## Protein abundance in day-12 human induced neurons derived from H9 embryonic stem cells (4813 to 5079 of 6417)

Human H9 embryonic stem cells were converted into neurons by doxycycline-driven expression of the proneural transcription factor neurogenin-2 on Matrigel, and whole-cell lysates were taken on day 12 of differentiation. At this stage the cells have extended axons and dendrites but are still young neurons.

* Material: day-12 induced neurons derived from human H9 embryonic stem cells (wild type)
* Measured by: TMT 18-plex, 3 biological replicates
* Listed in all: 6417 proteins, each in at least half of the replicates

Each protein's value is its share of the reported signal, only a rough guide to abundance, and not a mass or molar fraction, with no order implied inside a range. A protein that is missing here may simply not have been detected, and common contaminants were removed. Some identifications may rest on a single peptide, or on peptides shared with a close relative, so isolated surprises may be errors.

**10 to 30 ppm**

| gene | accession | name |
| --- | --- | --- |
| ABCB8 | Q9NUT2 | Mitochondrial potassium channel ATP-binding subunit |
| ABLIM1 | O14639 | Actin-binding LIM protein 1 |
| ADCK1 | Q86TW2 | AarF domain-containing protein kinase 1 |
| AKAP8 | O43823 | A-kinase anchor protein 8 |
| AMBRA1 | Q9C0C7 | Activating molecule in BECN1-regulated autophagy protein 1 |
| AMOTL1 | Q8IY63 | Angiomotin-like protein 1 |
| ANLN | Q9NQW6 | Anillin |
| ANXA4 | P09525 | Annexin A4 |
| ANXA7 | P20073 | Annexin A7 |
| AP2S1 | P53680 | AP-2 complex subunit sigma |
| ARFGAP2 | Q8N6H7 | ADP-ribosylation factor GTPase-activating protein 2 |
| ARFIP2 | P53365 | Arfaptin-2 |
| ARHGAP17 | Q68EM7 | Rho GTPase-activating protein 17 |
| ARID4A | P29374 | AT-rich interactive domain-containing protein 4A |
| ARL6 | Q9H0F7 | ADP-ribosylation factor-like protein 6 |
| ARMCX1 | Q9P291 | Armadillo repeat-containing X-linked protein 1 |
| ARRB1 | P49407 | Beta-arrestin-1 |
| AS3MT | Q9HBK9 | Arsenite methyltransferase |
| ASB6 | Q9NWX5 | Ankyrin repeat and SOCS box protein 6 |
| ASXL3 | Q9C0F0 | Putative Polycomb group protein ASXL3 |
| ATG9A | Q7Z3C6 | Autophagy-related protein 9A |
| ATP1B2 | P14415 | Sodium/potassium-transporting ATPase subunit beta-2 |
| ATP6AP2 | O75787 | Renin receptor |
| ATP6V0A2 | Q9Y487 | V-type proton ATPase 116 kDa subunit a 2 |
| BABAM1 | Q9NWV8 | BRISC and BRCA1-A complex member 1 |
| BAHCC1 | Q9P281 | BAH and coiled-coil domain-containing protein 1 |
| BAP1 | Q92560 | Ubiquitin carboxyl-terminal hydrolase BAP1 |
| BCL2L1 | Q07817 | Bcl-2-like protein 1 |
| BDP1 | A6H8Y1 | Transcription factor TFIIIB component B'' homolog |
| BMP2K | Q9NSY1 | BMP-2-inducible protein kinase |
| BNIP2 | Q12982 | BCL2/adenovirus E1B 19 kDa protein-interacting protein 2 |
| BORCS7 | Q96B45 | BLOC-1-related complex subunit 7 |
| BRAT1 | Q6PJG6 | Integrator complex assembly factor BRAT1 |
| BRPF3 | Q9ULD4 | Bromodomain and PHD finger-containing protein 3 |
| BSDC1 | Q9NW68 | BSD domain-containing protein 1 |
| C11orf54 | Q9H0W9 | Ester hydrolase C11orf54 |
| C2orf49 | Q9BVC5 | Ashwin |
| C2orf69 | Q8N8R5 | Mitochondrial protein C2orf69 |
| CAAP1 | Q9H8G2 | Caspase activity and apoptosis inhibitor 1 |
| CACHD1 | Q5VU97 | VWFA and cache domain-containing protein 1 |
| CASZ1 | Q86V15 | Zinc finger protein castor homolog 1 |
| CCM2 | Q9BSQ5 | Cerebral cavernous malformations 2 protein |
| CCNB1 | P14635 | G2/mitotic-specific cyclin-B1 |
| CDH4 | P55283 | Cadherin-4 |
| CDK8 | P49336 | Cyclin-dependent kinase 8 |
| CDR2L | Q86X02 | Cerebellar degeneration-related protein 2-like |
| CENPB | P07199 | Major centromere autoantigen B |
| CEP41 | Q9BYV8 | Centrosomal protein of 41 kDa |
| CEP57 | Q86XR8 | Centrosomal protein of 57 kDa |
| CHRNA3 | P32297 | Neuronal acetylcholine receptor subunit alpha-3 |
| CILP2 | Q8IUL8 | Cartilage intermediate layer protein 2 |
| CIT | O14578 | Citron Rho-interacting kinase |
| CIZ1 | Q9ULV3 | Cip1-interacting zinc finger protein |
| CLCN3 | P51790 | H(+)/Cl(-) exchange transporter 3 |
| CLN6 | Q9NWW5 | Ceroid-lipofuscinosis neuronal protein 6 |
| CLVS1 | Q8IUQ0 | Clavesin-1 |
| CNIH4 | Q9P003 | Protein cornichon homolog 4 |
| CNN2 | Q99439 | Calponin-2 |
| COMMD2 | Q86X83 | COMM domain-containing protein 2 |
| COQ3 | Q9NZJ6 | Ubiquinone biosynthesis O-methyltransferase, mitochondrial |
| COX7A2 | P14406 | Cytochrome c oxidase subunit 7A2, mitochondrial |
| CREM | Q03060 | cAMP-responsive element modulator |
| CRPPA | A4D126 | D-ribitol-5-phosphate cytidylyltransferase |
| CRTC3 | Q6UUV7 | CREB-regulated transcription coactivator 3 |
| CXorf38 | Q8TB03 | Uncharacterized protein CXorf38 |
| CYC1 | P08574 | Cytochrome c1, heme protein, mitochondrial |
| DAD1 | P61803 | Dolichyl-diphosphooligosaccharide--protein glycosyltransferase subunit DAD1 |
| DCAF5 | Q96JK2 | DDB1- and CUL4-associated factor 5 |
| DENND1A | Q8TEH3 | DENN domain-containing protein 1A |
| DENND5A | Q6IQ26 | DENN domain-containing protein 5A |
| DENND6A | Q8IWF6 | Protein DENND6A |
| DESI1 | Q6ICB0 | Desumoylating isopeptidase 1 |
| DGKA | P23743 | Diacylglycerol kinase alpha |
| DLL3 | Q9NYJ7 | Delta-like protein 3 |
| DNAAF10 | Q96MX6 | Dynein axonemal assembly factor 10 |
| DNAJB4 | Q9UDY4 | DnaJ homolog subfamily B member 4 |
| DNAJC15 | Q9Y5T4 | DnaJ homolog subfamily C member 15 |
| DOCK4 | Q8N1I0 | Dedicator of cytokinesis protein 4 |
| DOHH | Q9BU89 | Deoxyhypusine hydroxylase |
| DOP1A | Q5JWR5 | Protein DOP1A |
| DUS2 | Q9NX74 | tRNA-dihydrouridine(20) synthase [NAD(P)+]-like |
| EBF2 | Q9HAK2 | Transcription factor COE2 |
| ECT2 | Q9H8V3 | Protein ECT2 |
| ELMO2 | B4DRL5 | B4DRL5_HUMAN Engulfment and cell motility protein 2 |
| EMG1 | Q92979 | Ribosomal RNA small subunit methyltransferase NEP1 |
| EPB41L4B | Q9H329 | Band 4.1-like protein 4B |
| EPHB3 | P54753 | Ephrin type-B receptor 3 |
| EXOSC9 | Q06265 | Exosome complex component RRP45 |
| FAM200C | Q8IZ13 | Protein FAM200C |
| FAM219A | Q8IW50 | Protein FAM219A |
| FAM234A | Q9H0X4 | Protein FAM234A |
| FLJ22184 | F5H1R7 | F5H1R7_HUMAN Protein FLJ22184 |
| FN3K | Q9H479 | Fructosamine-3-kinase |
| FZD3 | Q9NPG1 | Frizzled-3 |
| GAMT | Q14353 | Guanidinoacetate N-methyltransferase |
| GLRX5 | Q86SX6 | Glutaredoxin-related protein 5, mitochondrial |
| GNAQ | P50148 | Guanine nucleotide-binding protein G(q) subunit alpha |
| GNG5 | P63218 | Guanine nucleotide-binding protein G(I)/G(S)/G(O) subunit gamma-5 |
| GPAA1 | O43292 | GPI-anchor transamidase component GPAA1 |
| GPC6 | Q9Y625 | Glypican-6 |
| GPR89B | P0CG08 | Golgi pH regulator B |
| GYG1 | P46976 | Glycogenin-1 |
| GYG2 | O15488 | Glycogenin-2 |
| GZF1 | Q9H116 | GDNF-inducible zinc finger protein 1 |
| H0YIV9 | H0YIV9 | Glutamyl-tRNA(Gln) amidotransferase subunit C, mitochondrial |
| HAUS1 | Q96CS2 | HAUS augmin-like complex subunit 1 |
| HIF1AN | Q9NWT6 | Hypoxia-inducible factor 1-alpha inhibitor |
| HOOK2 | Q96ED9 | Protein Hook homolog 2 |
| HRAS | P01112 | GTPase HRas |
| HUS1 | O60921 | Checkpoint protein HUS1 |
| IFT27 | Q9BW83 | Intraflagellar transport protein 27 homolog |
| IFT74 | Q96LB3 | Intraflagellar transport protein 74 homolog |
| IMPACT | Q9P2X3 | Protein IMPACT |
| IPO8 | O15397 | Importin-8 |
| IQSEC2 | Q5JU85 | IQ motif and SEC7 domain-containing protein 2 |
| ITFG2 | Q969R8 | KICSTOR complex protein ITFG2 |
| KAT14 | Q9H8E8 | Cysteine-rich protein 2-binding protein |
| KAZN | Q674X7 | Kazrin |
| KCNQ2 | O43526 | Potassium voltage-gated channel subfamily KQT member 2 |
| KCTD21 | Q4G0X4 | BTB/POZ domain-containing protein KCTD21 |
| KIRREL3 | Q8IZU9 | Kin of IRRE-like protein 3 |
| KYAT1 | Q16773 | Kynurenine--oxoglutarate transaminase 1 |
| L3MBTL3 | Q96JM7 | Lethal(3)malignant brain tumor-like protein 3 |
| LCLAT1 | Q6UWP7 | Lysocardiolipin acyltransferase 1 |
| LRBA | P50851 | Lipopolysaccharide-responsive and beige-like anchor protein |
| LSM12 | Q3MHD2 | Protein LSM12 |
| MARS2 | Q96GW9 | Methionine--tRNA ligase, mitochondrial |
| MECR | Q9BV79 | Enoyl-[acyl-carrier-protein] reductase, mitochondrial |
| MED30 | Q96HR3 | Mediator of RNA polymerase II transcription subunit 30 |
| MEPCE | Q7L2J0 | 7SK snRNA methylphosphate capping enzyme |
| Mgu | P10746 | Uroporphyrinogen-III synthase |
| MICU2 | Q8IYU8 | Calcium uptake protein 2, mitochondrial |
| MICU3 | Q86XE3 | Calcium uptake protein 3, mitochondrial |
| MIF | P14174 | Macrophage migration inhibitory factor |
| MLST8 | Q9BVC4 | Target of rapamycin complex subunit LST8 |
| MRFAP1 | Q9Y605 | MORF4 family-associated protein 1 |
| MRPL20 | Q9BYC9 | Large ribosomal subunit protein bL20m |
| MRPS15 | P82914 | Small ribosomal subunit protein uS15m |
| MRPS18A | Q9NVS2 | Large ribosomal subunit protein mL66 |
| MRPS18C | Q9Y3D5 | Small ribosomal subunit protein bS18m |
| MRPS2 | Q9Y399 | Small ribosomal subunit protein uS2m |
| MRPS28 | Q9Y2Q9 | Small ribosomal subunit protein bS1m |
| MSANTD2 | Q6P1R3 | Myb/SANT-like DNA-binding domain-containing protein 2 |
| NDEL1 | Q9GZM8 | Nuclear distribution protein nudE-like 1 |
| NDST3 | O95803 | Bifunctional heparan sulfate N-deacetylase/N-sulfotransferase 3 |
| NECAB2 | Q7Z6G3 | N-terminal EF-hand calcium-binding protein 2 |
| NKIRAS1 | Q9NYS0 | NF-kappa-B inhibitor-interacting Ras-like protein 1 |
| NLGN2 | Q8NFZ4 | Neuroligin-2 |
| NR6A1 | Q15406 | Nuclear receptor subfamily 6 group A member 1 |
| NSD1 | Q96L73 | Histone-lysine N-methyltransferase, H3 lysine-36 specific |
| NT5C3B | Q969T7 | 7-methylguanosine phosphate-specific 5'-nucleotidase |
| NUBPL | Q8TB37 | Iron-sulfur cluster transfer protein NUBPL |
| OGFRL1 | Q5TC84 | Opioid growth factor receptor-like protein 1 |
| OSBPL6 | Q9BZF3 | Oxysterol-binding protein-related protein 6 |
| PAFAH1B2 | P68402 | Platelet-activating factor acetylhydrolase IB subunit alpha2 |
| PALLD | Q8WX93 | Palladin |
| PANX1 | Q96RD7 | Pannexin-1 |
| PCDH17 | O14917 | Protocadherin-17 |
| PCMTD2 | Q9NV79 | Protein-L-isoaspartate O-methyltransferase domain-containing protein 2 |
| PDE4DIP | F8WAP3 | F8WAP3_HUMAN Myomegalin |
| PHRF1 | Q9P1Y6 | PHD and RING finger domain-containing protein 1 |
| PHYHD1 | Q5SRE7 | Phytanoyl-CoA dioxygenase domain-containing protein 1 |
| PIGA | P37287 | Phosphatidylinositol N-acetylglucosaminyltransferase subunit A |
| PIK3CB | P42338 | Phosphatidylinositol 4,5-bisphosphate 3-kinase catalytic subunit beta isoform |
| PLEKHA3 | Q9HB20 | Pleckstrin homology domain-containing family A member 3 |
| PLPPR3 | Q6T4P5 | Phospholipid phosphatase-related protein type 3 |
| POLE2 | P56282 | DNA polymerase epsilon subunit 2 |
| POLRMT | O00411 | DNA-directed RNA polymerase, mitochondrial |
| POMT2 | Q9UKY4 | Protein O-mannosyl-transferase 2 |
| PPFIA2 | O75334 | Liprin-alpha-2 |
| PPIL4 | Q8WUA2 | Peptidyl-prolyl cis-trans isomerase-like 4 |
| PPP1R12B | O60237 | Protein phosphatase 1 regulatory subunit 12B |
| PPP1R9A | Q9ULJ8 | Neurabin-1 |
| PPP2R5B | Q15173 | Serine/threonine-protein phosphatase 2A 56 kDa regulatory subunit beta isoform |
| PPP3CB | P16298 | Serine/threonine-protein phosphatase 2B catalytic subunit beta isoform |
| PRIM2 | P49643 | DNA primase large subunit |
| PRKCI | P41743 | Protein kinase C iota type |
| PRMT2 | P55345 | Protein arginine N-methyltransferase 2 |
| PRMT7 | Q9NVM4 | Protein arginine N-methyltransferase 7 |
| PRR3 | P79522 | Proline-rich protein 3 |
| PSD2 | Q9BQI7 | PH and SEC7 domain-containing protein 2 |
| PSMB6 | P28072 | Proteasome subunit beta type-6 |
| QRICH1 | Q2TAL8 | Transcriptional regulator QRICH1 |
| RAP2B | P61225 | Ras-related protein Rap-2b |
| RAPGEF2 | Q9Y4G8 | Rap guanine nucleotide exchange factor 2 |
| RFX5 | P48382 | DNA-binding protein RFX5 |
| RING1 | Q06587 | E3 ubiquitin-protein ligase RING1 |
| RIPOR1 | Q6ZS17 | Rho family-interacting cell polarization regulator 1 |
| RNASEH2C | Q8TDP1 | Ribonuclease H2 subunit C |
| RPL36A | P83881 | Large ribosomal subunit protein eL42 |
| RPP38 | P78345 | Ribonuclease P protein subunit p38 |
| RPS6KB2 | Q9UBS0 | Ribosomal protein S6 kinase beta-2 |
| RRN3 | Q9NYV6 | RNA polymerase I-specific transcription initiation factor RRN3 |
| SCARB1 | Q8WTV0 | Scavenger receptor class B member 1 |
| SDHAF2 | Q9NX18 | Succinate dehydrogenase assembly factor 2, mitochondrial |
| SELENOO | Q9BVL4 | Protein adenylyltransferase SelO, mitochondrial |
| SERPINB8 | P50452 | Serpin B8 |
| SGIP1 | Q9BQI5 | SH3-containing GRB2-like protein 3-interacting protein 1 |
| SH3RF1 | Q7Z6J0 | E3 ubiquitin-protein ligase SH3RF1 |
| SHPK | Q9UHJ6 | Sedoheptulokinase |
| SIK3 | Q9Y2K2 | Serine/threonine-protein kinase SIK3 |
| SLC1A4 | P43007 | Neutral amino acid transporter A |
| SLC27A1 | Q6PCB7 | Long-chain fatty acid transport protein 1 |
| SLC4A2 | P04920 | Anion exchange protein 2 |
| SMN1 | Q16637 | Survival motor neuron protein |
| SMPD1 | P17405 | Sphingomyelin phosphodiesterase |
| SNRPE | P62304 | Small nuclear ribonucleoprotein E |
| SNX12 | Q9UMY4 | Sorting nexin-12 |
| SNX29 | Q8TEQ0 | Sorting nexin-29 |
| SORT1 | Q99523 | Sortilin |
| SOX4 | Q06945 | Transcription factor SOX-4 |
| SPIRE1 | Q08AE8 | Protein spire homolog 1 |
| SPTLC1 | O15269 | Serine palmitoyltransferase 1 |
| SSBP3 | Q9BWW4 | Single-stranded DNA-binding protein 3 |
| STS | P08842 | Steryl-sulfatase |
| STYX | Q8WUJ0 | Serine/threonine/tyrosine-interacting protein |
| TADA3 | O75528 | Transcriptional adapter 3 |
| TATDN2 | Q93075 | 3'-5' RNA nuclease TATDN2 |
| TBC1D1 | Q86TI0 | TBC1 domain family member 1 |
| TCF3 | P15923 | Transcription factor E2-alpha |
| TENM3 | Q9P273 | Teneurin-3 |
| TET3 | O43151 | Methylcytosine dioxygenase TET3 |
| THBS3 | P49746 | Thrombospondin-3 |
| THOC3 | Q96J01 | THO complex subunit 3 |
| TIMM17B | O60830 | Mitochondrial import inner membrane translocase subunit Tim17-B |
| TIMMDC1 | Q9NPL8 | Complex I assembly factor TIMMDC1, mitochondrial |
| TMEM186 | Q96B77 | Transmembrane protein 186 |
| TMEM87A | Q8NBN3 | Transmembrane protein 87A |
| TMT1A | Q9H8H3 | Thiol S-methyltransferase TMT1A |
| TPST1 | O60507 | Protein-tyrosine sulfotransferase 1 |
| TRAF2 | Q12933 | TNF receptor-associated factor 2 |
| TRAF4 | Q9BUZ4 | TNF receptor-associated factor 4 |
| TRMT13 | Q9NUP7 | tRNA:m(4)X modification enzyme TRM13 homolog |
| TTC3 | P53804 | E3 ubiquitin-protein ligase TTC3 |
| TXNDC12 | O95881 | Thioredoxin domain-containing protein 12 |
| TYMS | P04818 | Thymidylate synthase |
| UBE2C | O00762 | Ubiquitin-conjugating enzyme E2 C |
| UBE2D4 | Q9Y2X8 | Ubiquitin-conjugating enzyme E2 D4 |
| UBE2R2 | Q712K3 | Ubiquitin-conjugating enzyme E2 R2 |
| UBR2 | Q8IWV8 | E3 ubiquitin-protein ligase UBR2 |
| UBXN6 | Q9BZV1 | UBX domain-containing protein 6 |
| UCHL3 | P15374 | Ubiquitin carboxyl-terminal hydrolase isozyme L3 |
| UNK | Q9C0B0 | RING finger protein unkempt homolog |
| UQCC4 | Q4G0I0 | Ubiquinol-cytochrome c reductase complex assembly factor 4 |
| USP36 | Q9P275 | Ubiquitin carboxyl-terminal hydrolase 36 |
| VASH1 | Q7L8A9 | Tubulinyl-Tyr carboxypeptidase 1 |
| VWA1 | Q6PCB0 | von Willebrand factor A domain-containing protein 1 |
| VWA5B2 | Q8N398 | von Willebrand factor A domain-containing protein 5B2 |
| WDR13 | Q9H1Z4 | WD repeat-containing protein 13 |
| WDR59 | Q6PJI9 | GATOR2 complex protein WDR59 |
| WNK3 | Q9BYP7 | Serine/threonine-protein kinase WNK3 |
| WWP2 | O00308 | NEDD4-like E3 ubiquitin-protein ligase WWP2 |
| XKR7 | Q5GH72 | XK-related protein 7 |
| XPNPEP3 | Q9NQH7 | Xaa-Pro aminopeptidase 3 |
| ZBTB40 | Q9NUA8 | Zinc finger and BTB domain-containing protein 40 |
| ZC3H6 | P61129 | Zinc finger CCCH domain-containing protein 6 |
| ZDBF2 | Q9HCK1 | DBF4-type zinc finger-containing protein 2 |
| ZDHHC3 | Q9NYG2 | Palmitoyltransferase ZDHHC3 |
| ZKSCAN1 | P17029 | Zinc finger protein with KRAB and SCAN domains 1 |
| ZNF207 | O43670 | BUB3-interacting and GLEBS motif-containing protein ZNF207 |
| ZNF217 | O75362 | Zinc finger protein 217 |
| ZNF281 | Q9Y2X9 | Zinc finger protein 281 |
| ZNF316 | A6NFI3 | Zinc finger protein 316 |
| ZNF451 | Q9Y4E5 | E3 SUMO-protein ligase ZNF451 |
| ZNF771 | Q7L3S4 | Zinc finger protein 771 |
| ZNF787 | Q6DD87 | Zinc finger protein 787 |
| ZNHIT6 | Q9NWK9 | Box C/D snoRNA protein 1 |